## Rattus norvegicus Nutf2 (Nuclear transport factor 2)

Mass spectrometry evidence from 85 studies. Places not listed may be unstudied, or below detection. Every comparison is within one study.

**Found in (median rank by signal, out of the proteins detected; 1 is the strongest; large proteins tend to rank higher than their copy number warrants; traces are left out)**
- PC12 cells [#210 of 3600 (3 studies, 130 to 830)]
- ovary [#280 of 2400 (1 study)]
- muscle [#240 of 1400 (1 study)]
- cerebellar white matter [#440 of 4900 (1 study)]
- skeletal muscle [#340 of 2600 (2 studies, 230 to 440)]
- NR8383 cells [#520 of 6000 (1 study)]
- intestinal fluid [#150 of 480 (1 study)]
- Sertoli cells [#500 of 4400 (1 study)]
- testis [#440 of 3000 (4 studies, 420 to 560)]
- urine [#350 of 1900 (1 study)]
- lung [#650 of 5100 (3 studies, 550 to 1400)]
- bronchoalveolar lavage fluid [#320 of 1100 (1 study)]
- spermatocytes [#640 of 4300 (1 study)]
- INS-1 832/13 cells [#560 of 3200 (1 study)]
- cerebral cortex [#620 of 3900 (1 study)]
- spermatids [#660 of 4200 (1 study)]
- spleen [#520 of 2600 (1 study)]
- thymus [#640 of 3800 (1 study)]
- hippocampus [#650 of 4000 (6 studies, 490 to 2000)]
- cerebellum molecular layer [#770 of 5100 (1 study)]
- cortical neurons [#780 of 4700 (1 study)]
- right ventricle [#850 of 5300 (1 study)]
- left ventricle [#880 of 5400 (1 study)]
- retina [#240 of 350 (1 study)]
- bone marrow mesenchymal stromal cells [#1100 of 7300 (1 study)]
- left atrium [#1000 of 5600 (1 study)]
- gastrocnemius muscle [#270 of 400 (1 study)]
- right atrium [#1000 of 5700 (1 study)]
- heart left ventricle [#800 of 3400 (3 studies, 710 to 2100)]
- kidney [#890 of 4000 (6 studies, 630 to 1200)]
- brain [#790 of 3100 (6 studies, 680 to 1400)]
- astrocytes [#680 of 2200 (2 studies, 410 to 950)]
- RCS cells [#870 of 3400 (1 study)]
- cardiomyocytes [#900 of 3500 (4 studies, 320 to 1600)]
- spinal dorsal horn [#640 of 1700 (1 study)]
- plantaris muscle [#530 of 1100 (1 study)]
- glomerulus [#1200 of 6200 (1 study)]
- kidney tubules [#1300 of 5900 (1 study)]
- neocortex [#970 of 3300 (1 study)]
- heart [#1100 of 4000 (11 studies, middle half 690 to 1200)]
- spinal cord [#1200 of 4900 (3 studies, 1100 to 1300)]
- colon [#760 of 1800 (1 study)]
- liver [#1100 of 3300 (11 studies, middle half 860 to 1300)]
- INS-1 cells [#1300 of 5000 (1 study)]
- cardiac fibroblasts [#1000 of 2800 (1 study)]
- primary hepatocytes [#930 of 2200 (1 study)]
- medial amygdala [#1400 of 4500 (1 study)]
- neurointermediate lobe of pituitary [#1800 of 7400 (2 studies, 1400 to 2300)]
- trigeminal ganglion [#1500 of 4800 (1 study)]
- heart ventricle [#1100 of 2100 (1 study)]
- atrial cardiomyocytes [#1600 of 4400 (1 study)]
- INS-1E cells [#2500 of 10000 (1 study)]
- frontal cortex [#1900 of 5800 (2 studies, 890 to 2900)]
- submandibular gland [#1700 of 4700 (1 study)]
- prostate [#1600 of 3900 (1 study)]
- oligodendrocyte precursor cells [#1500 of 3400 (1 study)]
- cultured neuronal cells [#2300 of 6300 (1 study)]
- medial prefrontal cortex [#2500 of 4500 (1 study)]
- nucleus accumbens [#3000 of 5900 (2 studies)]

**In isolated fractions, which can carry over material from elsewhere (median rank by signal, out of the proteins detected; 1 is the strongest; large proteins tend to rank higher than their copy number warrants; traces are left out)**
- juxtamedullary renal cortex, depleted of abundant proteins [#320 of 1500 (1 study)]
- outer renal cortex, depleted of abundant proteins [#350 of 1500 (1 study)]
- cultured neuronal cells, culture medium [#860 of 2900 (1 study)]
- INS-1E cells, cytoplasm [#1600 of 6800 (1 study)]

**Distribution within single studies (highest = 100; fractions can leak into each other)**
- skeletal muscle 100, testis 40, heart 34, brain 29, down to kidney 23
- fractions of INS-1E cells: cytoplasm 100, whole 54, nucleus 9, membranes 3

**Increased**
- 3 days of differentiation vs undifferentiated myoblasts — membrane-enriched fraction of rat L6 myoblast cell line differentiated into myotubes — 1.5x (n=3)
- 7-day myotubes vs undifferentiated myoblasts — membrane-enriched fraction of rat L6 myoblast cell line differentiated into myotubes — 1.9x (n=3)

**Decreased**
- bile acid diet (1% w/w, 10 days) vs control diet — colonic epithelial cells isolated from male Wistar Munich rats — 1.5x (n=5)
- Tbx18 transduction vs GFP transduction — neonatal rat ventricular myocytes in culture — 1.3x (n=5)

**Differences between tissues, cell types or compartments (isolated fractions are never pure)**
- brain vs liver — Rattus norvegicus — 1.5x higher (n=3)
- membrane fraction vs total lysate — Rattus norvegicus INS-1E cells — 21x lower (n=3)
- nucleus vs total lysate — Rattus norvegicus INS-1E cells — 6.4x lower (n=3)
- skeletal muscle vs liver, both fresh frozen — Rattus norvegicus — 5.5x higher (n=4)
- skeletal muscle vs heart — Rattus norvegicus — 3.6x higher (n=8, technical repeats)
- leg muscle vs kidney — Rattus norvegicus — 2.1x higher (n=4)
- testis vs liver, both fresh frozen — Rattus norvegicus — 2.5x higher (n=4)
- testis vs kidney — Rattus norvegicus — 1.8x higher (n=4)
- testis vs liver — Rattus norvegicus — 1.8x higher (n=3)